## Neurospora crassa pca-3 Proteasome subunit alpha type [Q7S2D6]

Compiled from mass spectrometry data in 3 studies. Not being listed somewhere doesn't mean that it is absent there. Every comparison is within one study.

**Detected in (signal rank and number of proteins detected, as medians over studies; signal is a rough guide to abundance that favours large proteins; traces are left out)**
cultured cells — no. 620 of 3200 (2 studies, 460 to 780)
conidia — no. 830 of 3600 (1 study)
mycelium — no. 940 of 3600 (1 study)